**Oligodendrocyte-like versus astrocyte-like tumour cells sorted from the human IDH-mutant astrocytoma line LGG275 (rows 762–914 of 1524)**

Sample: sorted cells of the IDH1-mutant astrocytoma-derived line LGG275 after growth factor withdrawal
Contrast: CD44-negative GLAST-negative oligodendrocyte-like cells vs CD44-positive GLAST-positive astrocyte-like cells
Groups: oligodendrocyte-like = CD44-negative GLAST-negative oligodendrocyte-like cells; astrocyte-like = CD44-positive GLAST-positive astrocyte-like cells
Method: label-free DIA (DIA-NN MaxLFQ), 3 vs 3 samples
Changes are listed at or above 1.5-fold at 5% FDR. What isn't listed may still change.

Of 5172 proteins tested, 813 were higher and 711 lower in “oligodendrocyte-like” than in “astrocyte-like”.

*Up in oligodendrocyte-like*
ABT1 – Activator of basal transcription 1  1.8×
CNOT9 – CCR4-NOT transcription complex subunit 9  1.8×
API5 – Apoptosis inhibitor 5  1.8×
DDX50 – ATP-dependent RNA helicase DDX50  1.8×
MGME1 – Mitochondrial genome maintenance exonuclease 1  1.8×
METTL14 – N(6)-adenosine-methyltransferase non-catalytic subunit METTL14  1.8×
SRSF12 – Serine/arginine-rich splicing factor 12  1.8×
DHX15 – ATP-dependent RNA helicase DHX15  1.8×
BRD2 – Bromodomain-containing protein 2  1.8×
HNRNPD – Heterogeneous nuclear ribonucleoprotein D0  1.8×
SRP9 – Signal recognition particle 9 kDa protein  1.8×
KDM4B – Lysine-specific demethylase 4B  1.8×
MARCKSL1 – MARCKS-related protein  1.8×
CWF19L1 – CWF19-like protein 1  1.8×
NELFA – Negative elongation factor A  1.8×
CHAMP1 – Chromosome alignment-maintaining phosphoprotein 1  1.8×
WIZ – Protein Wiz  1.8×
NOTCH1 – Neurogenic locus notch homolog protein 1  1.8×
DDX42 – ATP-dependent RNA helicase DDX42  1.8×
SAP30BP – SAP30-binding protein  1.8×
RBM39 – RNA-binding protein 39  1.8×
KHSRP – Far upstream element-binding protein 2  1.8×
CTCF – Transcriptional repressor CTCF  1.8×
WDR5 – WD repeat-containing protein 5  1.8×
CIZ1 – Cip1-interacting zinc finger protein  1.8×
TERF2 – Telomeric repeat-binding factor 2  1.8×
SF1 – Splicing factor 1  1.8×
SF3B4 – Splicing factor 3B subunit 4  1.8×
SOX2 – Transcription factor SOX-2  1.8×
BYSL – Bystin  1.8×
NOVA2 – RNA-binding protein Nova-2  1.8×
CBX1 – Chromobox protein homolog 1  1.8×
NOP9 – Nucleolar protein 9  1.8×
RAVER1 – Ribonucleoprotein PTB-binding 1  1.8×
RFC3 – Replication factor C subunit 3  1.8×
FCF1 – rRNA-processing protein FCF1 homolog  1.8×
DHX16 – Pre-mRNA-splicing factor ATP-dependent RNA helicase DHX16  1.8×
TARDBP – TAR DNA-binding protein 43  1.8×
C1orf52 – UPF0690 protein C1orf52  1.8×
SMC5 – Structural maintenance of chromosomes protein 5  1.8×
PPP4R3A – Serine/threonine-protein phosphatase 4 regulatory subunit 3A  1.8×
CHLSN – Protein cholesin  1.8×
GABPA – GA-binding protein alpha chain  1.8×
PARP2 – Poly [ADP-ribose] polymerase 2  1.8×
STEEP1 – STING ER exit protein  1.8×
NCOA5 – Nuclear receptor coactivator 5  1.8×
CCNK – Cyclin-K  1.8×
DRAP1 – Dr1-associated corepressor  1.8×
SRRT – Serrate RNA effector molecule homolog  1.8×
YY1 – Transcriptional repressor protein YY1  1.8×
PRR36 – Proline-rich protein 36  1.8×
TRPT1 – tRNA 2'-phosphotransferase 1  1.8×
SPAG7 – Sperm-associated antigen 7  1.8×
YTHDF2 – YTH domain-containing family protein 2  1.8×
RAD50 – DNA repair protein RAD50  1.8×
UBAP2 – Ubiquitin-associated protein 2  1.8×
GTF2B – Transcription initiation factor IIB  1.8×
ZC3H4 – Zinc finger CCCH domain-containing protein 4  1.8×
KDM4A – Lysine-specific demethylase 4A  1.8×
HCFC1 – Host cell factor 1  1.8×
PHF20L1 – PHD finger protein 20-like protein 1  1.7×
DDX17 – Probable ATP-dependent RNA helicase DDX17  1.7×
MCM6 – DNA replication licensing factor MCM6  1.7×
MCM4 – DNA replication licensing factor MCM4  1.7×
INTS10 – Integrator complex subunit 10  1.7×
IWS1 – Protein IWS1 homolog  1.7×
XRCC5 – X-ray repair cross-complementing protein 5  1.7×
NOL11 – Nucleolar protein 11  1.7×
TIAL1 – Nucleolysin TIAR  1.7×
EFHD2 – EF-hand domain-containing protein D2  1.7×
BAZ1B – Tyrosine-protein kinase BAZ1B  1.7×
SUN2 – SUN domain-containing protein 2  1.7×
TRA2A – Transformer-2 protein homolog alpha  1.7×
HNRNPK – Heterogeneous nuclear ribonucleoprotein K  1.7×
SNU13 – NHP2-like protein 1  1.7×
ZKSCAN1 – Zinc finger protein with KRAB and SCAN domains 1  1.7×

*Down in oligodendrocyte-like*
IQGAP1 – Ras GTPase-activating-like protein IQGAP1  1.9×
CD151 – CD151 antigen  1.9×
DPYSL5 – Dihydropyrimidinase-related protein 5  1.9×
CLCC1 – Chloride channel CLIC-like protein 1  1.9×
RETREG2 – Reticulophagy regulator 2  1.9×
AGL – Glycogen debranching enzyme  1.9×
ABCD1 – ATP-binding cassette sub-family D member 1  1.9×
STMN3 – Stathmin-3  1.9×
DARS1 – Aspartate--tRNA ligase, cytoplasmic  1.9×
SH3BP4 – SH3 domain-binding protein 4  1.9×
IPO4 – Importin-4  1.9×
FBXW9 – F-box/WD repeat-containing protein 9  1.9×
GATM – Glycine amidinotransferase, mitochondrial  1.9×
GPM6B – Neuronal membrane glycoprotein M6-b  1.9×
GYG1 – Glycogenin-1  1.9×
ACTN4 – Alpha-actinin-4  1.9×
TAPBP – Tapasin  1.9×
ATG7 – Ubiquitin-like modifier-activating enzyme ATG7  1.9×
ALAD – Delta-aminolevulinic acid dehydratase  1.9×
ANXA4 – Annexin A4  1.9×
MAPK1 – Mitogen-activated protein kinase 1  1.8×
TMPPE – Transmembrane protein with metallophosphoesterase domain  1.8×
PCK2 – Phosphoenolpyruvate carboxykinase [GTP], mitochondrial  1.8×
CTNNA2 – Catenin alpha-2  1.8×
NXN – Nucleoredoxin  1.8×
KBTBD11 – Kelch repeat and BTB domain-containing protein 11  1.8×
MARCKS – Myristoylated alanine-rich C-kinase substrate  1.8×
ESYT2 – Extended synaptotagmin-2  1.8×
SCRIB – Protein scribble homolog  1.8×
CDH2 – Cadherin-2  1.8×
CCDC91 – Coiled-coil domain-containing protein 91  1.8×
BLVRB – Flavin reductase (NADPH)  1.8×
PRKCA – Protein kinase C alpha type  1.8×
ABHD14B – Putative protein-lysine deacylase ABHD14B  1.8×
DCAKD – Dephospho-CoA kinase domain-containing protein  1.8×
IFT74 – Intraflagellar transport protein 74 homolog  1.8×
SCAMP4 – Secretory carrier-associated membrane protein 4  1.8×
NUMBL – Numb-like protein  1.8×
ACP6 – Lysophosphatidic acid phosphatase type 6  1.8×
PFKM – ATP-dependent 6-phosphofructokinase, muscle type  1.8×
ACO2 – Aconitate hydratase, mitochondrial  1.8×
PHPT1 – 14 kDa phosphohistidine phosphatase  1.8×
LRCH4 – Leucine-rich repeat and calponin homology domain-containing protein 4  1.8×
RHOC – Rho-related GTP-binding protein RhoC  1.8×
SCRN1 – Secernin-1  1.8×
ERAP2 – Endoplasmic reticulum aminopeptidase 2  1.8×
ALDH4A1 – Delta-1-pyrroline-5-carboxylate dehydrogenase, mitochondrial  1.8×
PYGB – Glycogen phosphorylase, brain form  1.8×
APC – Adenomatous polyposis coli protein  1.8×
NADK2 – NAD kinase 2, mitochondrial  1.8×
RTN4 – Reticulon-4  1.8×
CLIC2 – Chloride intracellular channel protein 2  1.8×
STON1 – Stonin-1  1.8×
ATG9A – Autophagy-related protein 9A  1.8×
POR – NADPH--cytochrome P450 reductase  1.8×
AMDHD2 – N-acetylglucosamine-6-phosphate deacetylase  1.8×
NPC2 – NPC intracellular cholesterol transporter 2  1.8×
AMACR – Alpha-methylacyl-CoA racemase  1.8×
SLC9A6 – Sodium/hydrogen exchanger 6  1.8×
CTSL – Procathepsin L  1.8×
CTNNB1 – Catenin beta-1  1.8×
AGPS – Alkyldihydroxyacetonephosphate synthase, peroxisomal  1.8×
TSC22D4 – TSC22 domain family protein 4  1.8×
UBAP1 – Ubiquitin-associated protein 1  1.8×
PPIC – Peptidyl-prolyl cis-trans isomerase C  1.8×
KIF3B – Kinesin-like protein KIF3B  1.8×
GLG1 – Golgi apparatus protein 1  1.8×
ANXA6 – Annexin A6  1.8×
GCC2 – GRIP and coiled-coil domain-containing protein 2  1.8×
PANK4 – 4'-phosphopantetheine phosphatase  1.8×
S100A11 – Protein S100-A11  1.8×
ARVCF – Splicing regulator ARVCF  1.8×
CALCRL – Calcitonin gene-related peptide type 1 receptor  1.8×
RAP1GAP – Rap1 GTPase-activating protein 1  1.8×
CTBS – Di-N-acetylchitobiase  1.8×
SERPINB6 – Serpin B6  1.8×
FNTB – Protein farnesyltransferase subunit beta  1.8×